Plasma metabolites in human lung squamous cell carcinoma patients compared with healthy volunteers (negative-mode HILIC LC-MS)

Fasting plasma was taken from patients with squamous cell carcinoma of the lung, a major subtype of non-small cell lung cancer, and from healthy volunteers. Tumour subtype was assigned from histopathology of surgical specimens. Plasma metabolites were measured by untargeted hydrophilic-interaction LC-MS in negative ion mode, and only a small set of named compounds is reported.

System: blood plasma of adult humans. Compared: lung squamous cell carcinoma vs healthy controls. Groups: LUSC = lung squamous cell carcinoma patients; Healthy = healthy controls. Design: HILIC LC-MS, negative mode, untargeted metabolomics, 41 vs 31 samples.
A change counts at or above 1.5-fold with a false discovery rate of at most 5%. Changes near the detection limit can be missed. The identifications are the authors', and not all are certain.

Of 24 compounds tested, 7 were higher and none lower in “LUSC” than in “Healthy”.

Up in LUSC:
- Indolelactic acid [2.4-fold, 32/41 agree]
- 3-Hydroxybutyric acid [2.1-fold, 38/41 agree]
- Serine [2.1-fold, 38/41 agree]
- Xanthosine [1.7-fold, 34/41 agree]
- Creatinine [1.7-fold, 32/41 agree]
- Phenylacetylglutamine [1.6-fold, 30/41 agree]
- Taurine [1.5-fold, 32/41 agree]

All seven reported changes are increases in the patients. These include the ketone body 3-hydroxybutyrate, serine, taurine, creatinine and xanthosine. Indolelactic acid, a tryptophan product, and phenylacetylglutamine are partly of gut-microbial origin, so diet and microbiota may contribute alongside the tumour. The compounds were preselected for differing between groups rather than surveyed broadly.